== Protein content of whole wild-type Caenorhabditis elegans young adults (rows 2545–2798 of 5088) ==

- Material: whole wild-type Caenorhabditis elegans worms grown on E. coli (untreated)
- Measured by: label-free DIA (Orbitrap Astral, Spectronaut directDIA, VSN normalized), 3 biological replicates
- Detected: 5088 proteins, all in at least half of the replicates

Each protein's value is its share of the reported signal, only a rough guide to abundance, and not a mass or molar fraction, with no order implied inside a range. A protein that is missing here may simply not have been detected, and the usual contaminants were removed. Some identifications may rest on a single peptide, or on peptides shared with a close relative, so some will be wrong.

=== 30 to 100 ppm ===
Symbol	Protein name
abhd-11.2	sn-1-specific diacylglycerol lipase ABHD11
abts-1	Anion exchange protein
algn-2	Alpha-1,3/1,6-mannosyltransferase ALG2
aman-1	Alpha-mannosidase
arl-1	ADP-ribosylation factor-like protein 1
asfl-1	Probable histone chaperone asf-1-like protein
atg-4.1	Cysteine protease atg-4.1
B0395.3	Choline/carnitine acyltransferase domain-containing protein
B0564.2	Fe2OG dioxygenase domain-containing protein
C03H5.5	TPR_REGION domain-containing protein
C16C2.4	BSD domain-containing protein
C29H12.2	Sugar phosphate transporter domain-containing protein
C44C10.9	CX domain-containing protein
C53D6.7	Galectin
cas-2	C-CAP/cofactor C-like domain-containing protein
ccct-1	Coiled-coil and C2 domain-containing protein 1-like
ced-5	CED-5
CELE_F09F7.6	Ferritin
CELE_F17C11.4	OB domain-containing protein
CELE_F29B9.8	Serpentine Receptor, class T
CELE_F49C12.12	Ribonuclease kappa
CELE_F49C12.7	CHK kinase-like domain-containing protein
CELE_F53G2.12	Complex 1 LYR protein domain-containing protein
CELE_F53H1.4	PHD-type domain-containing protein
CELE_H06H21.8	CHK kinase-like domain-containing protein
CELE_T02H6.1	WD_REPEATS_REGION domain-containing protein
CELE_T04B8.5	AA_permease domain-containing protein
CELE_T07C4.3	ANK_REP_REGION domain-containing protein
CELE_T18D3.1	WD repeat-containing protein 89
CELE_T25G3.3	60S ribosomal export protein NMD3
CELE_W03D8.9	Membrane transporter protein
CELE_W09D10.4	Protein phosphatase
CELE_Y38E10A.17	DUF3945 domain-containing protein
CELE_Y48B6A.13	Diphosphomevalonate decarboxylase
CELE_Y48C3A.14	DNA topoisomerase
CELE_Y69A2AR.28	PEST proteolytic signal-containing nuclear protein
CELE_ZK1128.7	SHSP domain-containing protein
chdh-1	Glucose-methanol-choline oxidoreductase N-terminal domain-containing protein
clec-83	C-type lectin domain-containing protein
clk-1	NADPH-dependent 3-demethoxyubiquinone 3-hydroxylase, mitochondrial
clp-4	Calpain clp-4
coa-1	Cytochrome Oxidase Assembly subunits
cogc-2	Conserved oligomeric Golgi complex subunit 2
ctf-4	Minichromosome loss protein Mcl1 middle region domain-containing protein
cyp-14a5	CYtochrome P450 family
ddx-10	ATP-dependent RNA helicase
dhs-23	DeHydrogenases, Short chain
dif-1	Protein dif-1
exo-3	exodeoxyribonuclease III
exos-9	Exosome complex component RRP45
F09G8.7	Uncharacterized protein F09G8.7
F58H1.3	Enolase-phosphatase E1
fahd-1	Oxaloacetate tautomerase fahd-1, mitochondrial
fecl-1	FErroChelatase-Like
fntb-1	Protein farnesyltransferase subunit beta
ger-1	GDP-L-fucose synthase
golg-2	Golgin subfamily A conserved domain-containing protein
hil-2	Histone H1.2
hmgs-1	Hydroxymethylglutaryl-CoA synthase
hum-1	Unconventional myosin-Ie
ile-2	L-type lectin-like domain-containing protein
ipla-1	Intracellular phospholipase A1
klc-1	Kinesin light chain
knl-1	Outer kinetochore KNL1 complex subunit knl-1
krr-1	KRR1 small subunit processome component
let-413	Protein Scribble homolog let-413
lin-37	Uncharacterized protein
lin-5	Spindle apparatus protein lin-5
lpd-6	Brix domain-containing protein
lpr-3	LiPocalin-Related protein
mec-12	Tubulin alpha-3 chain
mec-7	Tubulin beta-1 chain
miga-1	MItoGuArdin homolog
mix-1	Mitotic chromosome and X-chromosome-associated protein mix-1
mrg-1	Mortality factor related protein 1
mrpl-47	Large ribosomal subunit protein uL29m
mrps-2	28S ribosomal protein S2, mitochondrial
nfyb-1	Nuclear transcription factor Y subunit nfyb-1
nlp-7	Neuropeptide-like protein 7
nsph-4.2	Nematode Specific Peptide family
otub-1	Ubiquitin thioesterase otubain-like
pat-2	Integrin alpha pat-2
phip-1	14 kDa phosphohistidine phosphatase-like
pie-1	Pharynx and intestine in excess protein 1
plk-1	Serine/threonine-protein kinase plk-1
pmp-4	ABC transporter domain-containing protein
ppfr-2	Protein Phosphatase Four Regulatory subunit
ppfr-4	Serine/threonine-protein phosphatase 4 regulatory subunit ppfr-4
pph-5	Serine/threonine-protein phosphatase 5
pqn-24	Prion-like-(Q/N-rich)-domain-bearing protein
praf-3	PRA1 family protein
prmt-5	Protein arginine N-methyltransferase 5
rnst-2	Ribonuclease T2 protein rnst-2
rpc-2	DNA-directed RNA polymerase subunit beta
rsd-2	RSD-2 domain-containing protein
scc-3	Cohesin subunit scc-3
sdhd-1	Putative succinate dehydrogenase [ubiquinone] cytochrome b small subunit, mitochondrial
sel-13	Zinc finger protein 830
skr-3	Skp1-related protein
slc-25a18.1	Mitochondrial glutamate carrier 1
snf-3	Sodium- and chloride-dependent betaine transporter
src-1	Tyrosine protein-kinase src-1
sto-2	Stomatin-2
strl-1	Steroidogenic acute regulatory-like protein 1
sym-1	Leucine-rich repeat-containing protein let-4
syx-7	t-SNARE coiled-coil homology domain-containing protein
T01D1.4	Probable inactive acireductone dioxygenase 1
tag-10	Protein TolB
tag-297	ShKT domain-containing protein
tni-4	Troponin I 4
toe-1	HEAT repeat-containing protein 1 homolog
trpp-6	Trafficking protein particle complex subunit 6B
tut-1	Cytoplasmic tRNA 2-thiolation protein 1
txbp-3	Tax1-binding protein 3 homolog
ubc-14	Ubiquitin-conjugating enzyme E2 S
ulp-2	Ubiquitin-like protease 2
unc-98	Zinc finger protein unc-98
wdfy-2	WD repeat and FYVE domain-containing protein 2
wip-1	WH2 domain-containing protein
Y39A1A.21	ATP synthase subunit C lysine N-methyltransferase
Y66D12A.7	Glutamyl-tRNA(Gln) amidotransferase subunit C, mitochondrial
Y71F9B.2	Phosphatidate cytidylyltransferase, mitochondrial
Y73F4A.1	DOMON domain-containing protein Y73F4A.1
yif-1	Protein YIF1
ZK512.2	Probable ATP-dependent RNA helicase DDX55 homolog
znf-622	C2H2-type domain-containing protein
zoo-1	Tight junction protein ZO-1

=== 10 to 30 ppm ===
Symbol	Name
acl-14	Phospholipid/glycerol acyltransferase domain-containing protein
acy-4	adenylate cyclase
aipr-1	TPR_REGION domain-containing protein
apg-1	AP-1 complex subunit gamma
arf-6	ADP-ribosylation factor 6
B0001.4	Probable uridine-cytidine kinase
C01B10.11	Acetyltransf_18 domain-containing protein
C06H2.2	START domain-containing protein
C08B6.8	Probable oligoribonuclease
C15H9.4	Transmembrane and coiled-coil domains protein 2
C36E6.2	Next to BRCA1 central domain-containing protein
C39E9.12	SAP domain-containing protein
C46A5.6	Uncharacterized protein
C49A9.9	FHA domain-containing protein
cec-3	Chromo domain-containing protein cec-3
cec-4	Chromo domain-containing protein cec-4
CELE_D1086.10	DUF281 domain-containing protein
CELE_F02E9.10	WD_REPEATS_REGION domain-containing protein
CELE_F12F6.1	BEN domain-containing protein
CELE_F13H8.3	Inosine/uridine-preferring nucleoside hydrolase domain-containing protein
CELE_F21C10.10	Precorrin-2 dehydrogenase
CELE_F21C10.9	N-acetyltransferase domain-containing protein
CELE_F22B8.7	MOSC domain-containing protein
CELE_F25E2.2	ShKT domain-containing protein
CELE_F28B3.10	Chloride channel protein CLC-d
CELE_F39H11.1	Craniofacial development protein 1
CELE_F44E2.10	Malectin domain-containing protein
CELE_F48A11.4	F-box associated domain-containing protein
CELE_F54C9.9	Protein KRI1 homolog
CELE_F56D5.6	FK506-binding protein 5-like
CELE_H10E21.4	EF-hand domain-containing protein
CELE_K07C5.3	PARP-type domain-containing protein
CELE_T06E6.1	WD repeat-containing protein 74
CELE_W05F2.3	Transmembrane protein
CELE_Y111B2A.12	WD_REPEATS_REGION domain-containing protein
CELE_Y119D3B.12	LUC7 related splicing factor homolog
CELE_Y39A1A.3	Sjogren's syndrome/scleroderma autoantigen 1 (Autoantigen p27)
CELE_Y54E10A.6	B3/B4 tRNA-binding domain-containing protein
CELE_Y57G11B.5	DUF19 domain-containing protein
CELE_Y59A8B.12	MATH domain-containing protein
CELE_Y66D12A.8	STING ER exit protein
CELE_Y69H2.7	ATP-dependent DNA helicase
CELE_ZC477.3	Coiled-coil domain-containing protein 51
CELE_ZK484.3	Histone H1
cest-31	Carboxylic ester hydrolase
cids-1	CID domain-containing protein 1
clec-1	C-type lectin domain-containing protein
cls-2	Protein CLASP-2
col-122	Nematode cuticle collagen N-terminal domain-containing protein
cyn-10	Peptidyl-prolyl cis-trans isomerase 10
cyp-35a2	CYtochrome P450 family
dcn-1	Defective in cullin neddylation protein 1
disl-2	DIS3-like exonuclease 2
eak-7	MTOR-associated protein MEAK7
ept-1	EthanolaminePhosphoTransferase 1 homolog
F56F10.1	Putative serine protease F56F10.1
fbxb-6	F-box associated domain-containing protein
flap-1	Leucine-rich repeat flightless-interacting protein 2
gba-4	Putative glucosylceramidase 4
glt-3	Putative sodium-dependent excitatory amino acid transporter glt-3
grd-10	Ground-like domain-containing protein
haf-9	ABC-type antigen peptide transporter
hcp-4	CENP-C-like protein HCP-4
henn-1	Small RNA 2'-O-methyltransferase
hint-1	Histidine triad nucleotide-binding protein 1
hmp-1	Alpha-catenin-like protein hmp-1
ints-3	SOSS complex subunit A homolog
inx-12	Innexin-12
inx-13	Innexin
K07E1.1	Probable inactive acireductone dioxygenase 2
K10D2.5	Uncharacterized protein K10D2.5
klp-18	Kinesin motor domain-containing protein
lido-11	LIn-8 Domain containing
lin-61	Protein lin-61
lipl-5	Lipase lipl-5
lmtr-5	Late endosomal/lysosomal adaptor and MAPK and MTOR activator 5
lron-9	ELRR (Extracellular Leucine-Rich Repeat) ONly
mat-3	Cell division cycle protein 23 homolog
mei-1	Meiotic spindle formation protein mei-1
mfap-1	Microfibrillar-associated protein 1
miro-1	Mitochondrial Rho GTPase 1
mpz-1	PDZ domain-containing protein
mrp-4	Multidrug resistance-associated protein 1
mrps-18a	28S ribosomal protein S18a, mitochondrial
mter-4	Mitochondrial transcription termination factor family protein
myo-6	Myosin motor domain-containing protein
ndx-9	NAD-capped RNA hydrolase ndx-9
nol-16	Nucleolar protein 16
npp-5	Nuclear pore complex protein 5
parp-1	Poly [ADP-ribose] polymerase 1
prp-3	U4/U6 small nuclear ribonucleoprotein Prp3
prp-40	WW domain-containing protein ZK1098.1
prpf-4	Serine/threonine-protein kinase PRP4 homolog
prx-3	Peroxisomal assembly protein PEX3
psf-1	Probable DNA replication complex GINS protein PSF1
ptp-2	Tyrosine-protein phosphatase non-receptor type ptp-2
pxn-1	Peroxidasin homolog pxn-1
R144.12	Uncharacterized protein R144.12
ragc-1	Ras-related GTP-binding protein C
ral-1	Small monomeric GTPase
rde-1	Piwi domain-containing protein
rfl-1	NEDD8-activating enzyme E1 catalytic subunit
rme-2	EGF-like domain-containing protein
rnh-2	Ribonuclease H2 subunit A
rod-1	Kinetochore-associated protein rod-1
sbt-1	Neuroendocrine protein 7B2
sfxn-1.5	Sidoreflexin
sluh-7	Pre-mRNA-splicing factor SLU7
smg-2	Regulator of nonsense transcripts 1
smr-1	Tudor domain-containing protein
snfc-5	SWI/SNF-related matrix-associated actin-dependent regulator of chromatin subfamily B member 1
spas-1	Spastin homolog
spl-1	Sphingosine-1-phosphate lyase
sptl-1	Serine palmitoyltransferase 1
sto-1	Stomatin-1
T23G5.2	CRAL-TRIO domain-containing protein T23G5.2
tag-153	NOT2/NOT3/NOT5 C-terminal domain-containing protein
tmem-24	C2 domain-containing protein
tra-4	Zinc finger protein tra-4
ttbk-8.1	non-specific serine/threonine protein kinase
ttr-37	Transthyretin-like family protein
ttr-7	Transthyretin-like family protein
ubc-1	Ubiquitin-conjugating enzyme E2 1
unc-59	Septin
vps-26	Vacuolar protein sorting-associated protein 26
W09C3.4	Probable DNA-directed RNA polymerase III subunit RPC6
ZK632.2	Uncharacterized protein ZK632.2